Pyrethroid hydrolase Ces2a (Ces2a), Mus musculus

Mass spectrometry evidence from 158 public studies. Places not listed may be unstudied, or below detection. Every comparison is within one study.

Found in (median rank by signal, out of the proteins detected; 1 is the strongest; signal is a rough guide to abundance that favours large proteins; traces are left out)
  intestinal epithelial cells: no. 170 of 7300 (1 study)
  hepatocytes: no. 180 of 3600 (6 studies, 93 to 260)
  primary hepatocytes: no. 220 of 4900 (2 studies, 180 to 250)
  liver: no. 290 of 4400 (98 studies, middle half 190 to 420)
  small intestine epithelium: no. 290 of 4200 (2 studies, 280 to 300)
  small intestine: no. 340 of 5200 (3 studies, 54 to 1300)
  intestinal organoids: no. 420 of 4600 (3 studies, 150 to 1200)
  blood plasma: no. 280 of 840 (6 studies, 250 to 530)
  intestinal juice: no. 210 of 360 (1 study)
  colon epithelial cells: no. 850 of 5800 (4 studies, 410 to 2700)
  blood serum: no. 330 of 840 (3 studies, 270 to 520)
  cecum: no. 750 of 4200 (1 study)
  intestine: no. 1200 of 6000 (4 studies, 410 to 4400)
  jejunum: no. 1000 of 4500 (4 studies, 370 to 1200)
  proximal colon: no. 1300 of 5900 (1 study)
  colon enterocytes: no. 650 of 1500 (1 study)
  ileum: no. 1400 of 6100 (1 study)
  colon absorptive progenitor cells: no. 850 of 1600 (1 study)
  distal colon: no. 1700 of 6000 (1 study)
  large intestine: no. 2000 of 7300 (1 study)
  colon epithelium (Mus musculus with Citrobacter rodentium): no. 1900 of 6300 (1 study)
  colon crypt stem cells: no. 960 of 1600 (1 study)
  intestinal crypts: no. 1600 of 4100 (1 study)
  liver sinusoidal endothelial cells: no. 2400 of 6500 (1 study)
  liver-recruited macrophages: no. 2200 of 4600 (1 study)
  colon: no. 2500 of 4800 (7 studies, 1200 to 5900)
  gastric epithelial cells: no. 2800 of 4400 (1 study)
  hypothalamus: no. 3400 of 6000 (1 study)
  Paneth cells: no. 3100 of 4600 (1 study)
  astrocytes: no. 3800 of 6100 (1 study)
  stomach: no. 4700 of 7700 (1 study)

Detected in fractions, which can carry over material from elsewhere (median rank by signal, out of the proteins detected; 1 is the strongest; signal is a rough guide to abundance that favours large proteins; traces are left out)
  intestinal organoids, mitochondria: no. 89 of 2700 (1 study)
  primary hepatocytes, culture medium: no. 92 of 2900 (1 study)
  liver, cytoplasm: no. 240 of 6600 (1 study)
  liver, mitochondria: no. 180 of 1900 (6 studies, 58 to 380)
  primary hepatocytes, insoluble fraction: no. 240 of 2200 (1 study)
  blood serum, glycoprotein enrichment: no. 150 of 600 (1 study)
  liver, post-nuclear supernatant: no. 400 of 3800 (1 study)
  liver, nucleus: no. 410 of 2800 (1 study)
  liver, membranes: no. 610 of 3500 (1 study)

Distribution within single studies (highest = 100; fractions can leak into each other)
  skeletal muscle 100, liver 77, telencephalon 39, lung 34, down to spleen 22
  liver 100, brain 8, kidney 5
  liver 100, brain 10, kidney 8
  liver 100, small intestine 19, large intestine 13, stomach 3

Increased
  ileum of mice | treated vs untreated | 1.7× (n=8)
  mini-gut organoids grown from mouse Lgr5+ intestinal stem cells in Matrigel | differentiated enterocyte-like state (Wnt inhibition with IWP-2) vs crypt-like state (Wnt stimulation with CHIR99021) | 15× (n=3)
  culture medium of mini-gut organoids grown from mouse Lgr5+ intestinal stem cells | differentiated enterocyte-like state (Wnt inhibition with IWP-2) vs crypt-like state (Wnt stimulation with CHIR99021) | 4× (n=2)
  mini-gut organoids grown in Matrigel from mouse Lgr5+ intestinal stem cells | differentiated (Wnt inhibition, IWP-2) vs crypt-like (Wnt stimulation, CHIR99021) | 15× (n=3)
  liver of male C57BL/6 mice | NPLC0393 vs no NPLC0393, both with CCl4 | 1.5× (n=3)
  small intestinal crypts of young mice | dietary restriction vs ad libitum feeding | 1.7× (n=4)

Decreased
  blood serum of adult male C57BL/6JCrl mice | adenine-induced chronic kidney disease vs control diet, both vehicle-treated | 2.1× (n=5)
  cecum of adult female C57BL/6J mice | germ-free vs conventional microbiota | 4.4× (n=7)
  isolated colonic epithelial cells of mice | epithelial Dhps deletion vs floxed control, both infected with Citrobacter rodentium | 3.8× (n=3)
  EpCAM+ colonic epithelial cells sorted from distal colon of C57BL/6 mice | wild-type C. rodentium-attached cells (6 dpi) vs uninfected | 2.4× (n=3)
  EpCAM+ colonic epithelial cells sorted from distal colon of C57BL/6 mice | CRM12 C. rodentium-attached cells (6 dpi) vs uninfected | 1.9× (n=3)
  duodenum of adult MCPT5Cre x ST2f/f mast cell ST2 conditional knockout mice | Hpb infection (day 14) vs naive, in mast cell ST2 cKO mice | 2.1× (n=4)
  intestinal epithelial cells isolated from the colon of mice | wild-type Citrobacter rodentium infection vs uninfected | 2.2× (n=2)
  mitochondria isolated from liver of adult C3H/HeJ mice | DEN-induced tumor vs saline-treated liver | 1.8× (n=8)
  mitochondria isolated from liver of adult C3H/HeJ mice | DEN-induced tumor vs nontumor tissue of DEN-treated mice | 1.6× (n=9)
  liver of C57BL/6N-background mice | Apc/Smad4 intestinal cancer cachexia vs wild-type littermates, males | 1.4× (n=2)
  liver of mice | CDAHFD vs regular chow | 1.9× (n=6)
  liver of male C57BL/6 mice | CCl4 vs olive oil control | 1.4× (n=3)
  liver of LAP-tTA/tetO-MYC mice | MYC-driven hepatocellular carcinoma (MYC on) vs normal liver (MYC off) | 4.9× (n=9)
  liver of mice | HPRT1 DsiRNA lipid nanoparticles vs no lipid nanoparticles, wild type | 1.9× (n=3)
  liver of mice | HPRT1 DsiRNA lipid nanoparticles vs no lipid nanoparticles, LDLR knockout | 1.5× (n=3)
  liver tissue of adult male C57BL/6N mice on a high-fat diet vs liver tissue of adult male C57BL/6N mice on a chow diet | high-fat diet vs chow diet, both vehicle-treated | 2.1× (n=3)
  ultrapure mitochondria isolated from liver of adult male C57BL/6N mice on a high-fat diet vs ultrapure mitochondria isolated from liver of adult male C57BL/6N mice on a chow diet | high-fat diet vs chow diet, both vehicle-treated | 2× (n=3)
  liver of adult male C57BL/6J mice | high-fat diet vs normal chow diet | 2.7× (n=2)
  livers of adult female mice after 24 h fasting | hepatocyte Tsc1 knockout vs wild type | 2.1× (n=4)
  livers of adult female mice after 24 h fasting | hepatocyte Tsc1 knockout with RagA GTP vs wild type | 2.6× (n=4)
  liver of mice | advanced NASH (fibrotic) vs normal | 3.7× (n=8)
  liver of Ldlr-deficient mice | high-fat diet vs regular chow diet, 3 months | 2.2× (n=6)
  liver of Ldlr-deficient mice | high-fat diet vs regular chow diet, 6 months | 2.1× (n=6)
  liver of mice | liver-specific Lonp1 knockout vs wild type | 4.3× (n=3)
  liver of adult male CD2F1 mice | C26 tumour-bearing cachexia vs PBS control, both vehicle-treated | 1.8× (n=4)
  liver of mice | long-acting glucagon analogue vs vehicle, chow diet | 3.4× (n=4)
  liver of mice | long-acting glucagon analogue vs vehicle, wild type on high-fat diet | 3.3× (n=4)
  liver of mice | high-fat diet vs normal chow diet | 2.9× (n=8)

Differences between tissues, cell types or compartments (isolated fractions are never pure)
  Mus musculus nuclear extract | kidney vs liver, ZT4 | quantified only in Liver ZT4 (n=3)
  Mus musculus nuclear extract | kidney vs liver, ZT7 | quantified only in Liver ZT7 (n=3)
  Mus musculus | Lgr5-high cells vs Lgr5-low cells | 2.5× lower (n=12)
  Mus musculus | liver vs kidney | 2.6× higher (n=4)
  Mus musculus | liver vs brain | 12× higher (n=2)
  Mus musculus | liver vs brain | 9.6× higher (n=2)
  Mus musculus membranes | lung vs liver | quantified only in Liver untreated (n=3)
  Mus musculus nuclear extract | lung vs liver, ZT7 | quantified only in Liver ZT7 (n=3)
  Mus musculus nuclear extract | lung vs liver, ZT10 | quantified only in Liver ZT10 (n=3)
  Mus musculus | epithelial cell-enriched fraction vs whole jejunum tissue | 3× higher (n=9)
  Mus musculus | telencephalon vs cerebellum | 1.6× higher (n=4)